== ptpn1, Tyrosine-protein phosphatase non-receptor type, Danio rerio ==

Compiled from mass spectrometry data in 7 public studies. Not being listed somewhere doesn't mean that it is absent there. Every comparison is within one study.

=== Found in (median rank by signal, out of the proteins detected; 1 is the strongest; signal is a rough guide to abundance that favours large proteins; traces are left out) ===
PAC2 cells [#1300 of 6400 (1 study)]
liver [#1500 of 5200 (1 study)]
atrium [#2100 of 5300 (1 study)]
embryo [#2500 of 7700 (1 study)]
ventricle [#2200 of 5000 (1 study)]
larva [#2600 of 6000 (1 study)]
larval trunk [#3400 of 6800 (1 study)]
sperm [#2900 of 4700 (1 study)]